Oreochromis niloticus LOC100709974, ATP synthase subunit alpha

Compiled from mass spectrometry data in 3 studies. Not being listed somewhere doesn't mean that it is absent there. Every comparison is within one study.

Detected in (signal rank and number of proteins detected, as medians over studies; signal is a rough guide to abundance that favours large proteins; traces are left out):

kidney	no. 20 of 1100 (1 study)
sperm	no. 250 of 2700 (1 study)

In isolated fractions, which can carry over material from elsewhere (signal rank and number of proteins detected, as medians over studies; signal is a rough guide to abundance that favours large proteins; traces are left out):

scales, hot-water extracted gelatin	no. 53 of 300 (1 study)